Lipidome of serum from tamoxifen-injected TgL control mice

Serum was taken from TgL transgenic mice after tamoxifen injection and profiled by reversed-phase LC-MS lipidomics in positive ion mode. In the wider study, TgL animals are the control line for TgLC mice, in which tamoxifen triggers the transgenic change. The project looks at how leukemia inhibitory factor (LIF) signalling, also examined in C26 colon tumour-bearing mice, affects liver and circulating lipid homeostasis.

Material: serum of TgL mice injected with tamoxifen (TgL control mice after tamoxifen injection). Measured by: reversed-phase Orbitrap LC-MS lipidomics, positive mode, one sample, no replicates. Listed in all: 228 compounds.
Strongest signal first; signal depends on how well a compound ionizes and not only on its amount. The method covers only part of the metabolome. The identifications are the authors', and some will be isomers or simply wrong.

rank,name
1,PC 34:2
2,PC 36:2
3,PC 34:1
4,CE 18:2
5,CE 20:4
6,LPC 16:0
7,PC 36:4
8,TG 16:0_18:1_18:2
9,PC 38:4
10,PC 38:6
11,LPC 18:2
12,TG 16:0_18:1_18:1
13,TG 16:0_18:2_18:2
14,LPC 18:0
15,TG 18:1_18:1_18:2
16,TG 18:1_18:2_18:2
17,PC 40:6
18,PC 36:1
19,TG 18:0_18:1_18:2
20,CE 22:6
21,SM 34:1;O2
22,LPC 18:1
23,SM 42:2;O2
24,TG 16:0_18:2_20:4 or TG 18:1_18:2_18:3
25,TG 16:0_16:1_18:1
26,TG 18:1_18:2_20:5
27,TG 16:0_16:0_18:1
28,PC 38:5
29,TG 18:1_18:2_20:4
30,TG 16:0_18:0_18:1
31,TG 16:0_18:2_18:3
32,PI 38:4
33,PC 32:0
34,TG 16:0_16:1_18:2
35,CE 18:1
36,TG 16:0_18:1_20:1
37,LPC 20:4
38,CE 20:5
39,PC 35:2
40,TG 18:1_18:2_22:6
41,TG 16:0_18:1_22:5
42,PC 34:3
43,TG 18:1_20:4_20:5
44,SM 42:3;O2
45,TG 18:2_18:2_18:3
46,TG 18:1_18:1_22:6
47,SM 40:1;O2
48,LPC 22:6
49,PC 34:0
50,TG 18:2_20:4_22:6
51,LPC 18:3
52,SM 18:1;O2/24:0
53,TG 18:0_18:1_20:4
54,PC O-36:4
55,TG 18:2_22:6_22:6
56,TG 16:1_18:2_22:6
57,TG 18:1_20:4_22:6
58,TG 14:0_18:2_18:2
59,PC 37:2
60,TG 14:0_16:0_18:2
61,PC 32:1
62,TG 18:1_22:6_22:6
63,LPC 20:5
64,TG 14:0_16:0_18:1
65,CE 18:3
66,MG 16:0
67,PC 38:2
68,TG 18:1_20:1_18:2
69,LPC 20:3
70,PC O-38:5
71,PC 33:2 or PE 18:0_18:2
72,TG 18:2_20:4_20:5
73,DG 16:0_18:2
74,PE 38:4
75,DG 16:0_18:1
76,SM 36:1;O2
77,PE P-16:0_22:6
78,SM 34:2;O2
79,TG 16:0_16:0_18:0
80,TG 18:2_20:5_22:6
81,DG 18:1_18:2
82,SM 41:1;O2
83,PC O-38:6
84,TG 16:1_18:2_18:3
85,TG 14:0_16:0_18:0
86,PE P-18:0_22:6
87,TG 18:0_20:1_18:2
88,TG 16:0_18:1_24:6
89,PC O-34:1
90,PC O-34:2
91,PC 37:4
92,TG 17:0_18:1_18:2
93,TG 16:0_17:1_18:1
94,TG 16:0_20:0_18:1
95,PE 38:6
96,SM 40:2;O2
97,DG 18:1_18:1
98,PC 38:7
99,PI 36:4
100,PC 40:8
101,PI 36:2
102,TG 15:0_16:1_18:1
103,PE 40:6
104,TG 18:0_19:0_18:2
105,TG 15:0_18:1_18:2
106,LPE 22:6
107,PC O-36:5
108,TG 16:1_18:2_20:5
109,PC 35:1
110,LPE 18:2
111,PC O-38:4
112,TG 14:0_16:1_18:2
113,TG 17:1_18:1_18:2
114,TG 16:0_18:1_19:1
115,LPE 18:0
116,SM 41:2;O2
117,TG 16:0_21:0_18:1
118,PC O-40:7
119,PE P-16:0_20:4
120,TG 14:0_16:0_16:1
121,PI 34:2
122,PC 39:6
123,TG 18:1_20:4_22:5
124,DG 16:0_16:0
125,SM 33:1;O2
126,DG 16:0_18:0
127,LPC 17:0/0:0
128,TG 14:0_14:1_18:1
129,PC O-36:2
130,LPE 16:0
131,LPE 20:4
132,TG 14:0_18:2_18:3
133,TG 15:0_16:0_18:1
134,TG 18:0_18:2_22:4
135,DG 18:2_18:2
136,TG 16:0_17:0_18:1
137,PE 16:0_18:2
138,PC 32:2
139,SM 18:1;O2/18:1
140,TG 18:0_18:1_20:1
141,PC O-34:3
142,DG 16:0_16:1
143,HexCer 18:1;O2/24:1
144,CE 16:1
145,PE 36:4
146,PE P-20:0_22:6
147,DG 18:0_18:0
148,TG 15:0_16:0_16:1
149,TG 18:2_18:3_20:5
150,TG 19:0_18:1_18:2
151,Cer 18:1;O2/24:0
152,TG 18:1_18:2_24:6
153,PE P-20:0_20:4
154,TG 15:0_18:2_18:2
155,PC 36:5
156,CE 16:0
157,PE 36:3
158,TG 18:1_18:1_18:1
159,MG 18:2
160,TG 14:0_16:0_16:0
161,TG 18:1_16:3_18:3
162,LPC 16:1
163,TG 16:0_18:0_18:0
164,TG 18:1_17:2_18:2
165,TG 15:0_15:1_17:1
166,PC 30:0
167,TG 12:0_16:0_16:1
168,TG 15:0_16:1_18:2
169,DG 18:0_18:1
170,TG 14:0_15:0_16:1
171,Cer 18:1;O2/24:1
172,HexCer 18:1;O2/16:0
173,TG 20:4_22:6_22:6
174,HexCer 18:1;O2/24:0
175,TG 18:2_18:2_18:2
176,TG 12:0_18:2_18:2
177,PI 38:5
178,TG 18:1_20:1_22:6
179,TG 10:0_18:1_18:2
180,LPC O-16:0
181,TG 17:0_18:0_18:1
182,LPC 19:0/0:0
183,TG 16:0_18:2_22:6
184,LPE 18:1
185,LPC 15:0/0:0
186,TG 18:0_18:1_18:1
187,NAE 16:2
188,TG 16:0_18:0_20:0
189,Cer 18:1;O2/22:0
190,TG 13:0_15:0_16:0
191,DG 18:2_20:4
192,TG 14:0_15:0_16:0
193,LPC 20:1/0:0
194,TG 18:1_22:1_18:2
195,TG 10:0_16:0_18:2
196,MG 18:1
197,TG 22:0_18:1_18:2
198,TG 22:6_22:6_22:6
199,SM 17:0;O2/15:1
200,NAE 22:0
201,TG 16:0_22:0_18:1
202,LPC 20:2/0:0
203,LPC 24:0
204,SM 42:1;O2
205,TG 22:0_18:1_18:1
206,DG 18:1_22:6
207,CE 17:1
208,NAE 20:0
209,NAE 16:1
210,LPC 14:0
211,DG 42:4
212,PC O-39:3
213,LPC 20:0/0:0
214,DG 18:2_22:6
215,CE 18:0
216,CAR 18:1
217,LPC O-18:1
218,CAR 16:0
219,TG 16:0_24:0_18:1
220,NAE 18:0
221,TG 16:0_23:0_18:1
222,LPC 22:0
223,NAE 16:0
224,NAE 20:2
225,NAE 20:1
226,CE 20:1
227,NAE 16:3
228,NAE 16:4

Phosphatidylcholines PC 34:2 and PC 36:2 lead the list, followed by PC 34:1, linoleoyl and arachidonoyl cholesteryl esters, lysophosphatidylcholines and linoleate-rich triglycerides, which is the usual makeup of lipoprotein-rich rodent serum. Signal intensities in positive mode depend strongly on lipid class, so levels are best compared within a class rather than across classes.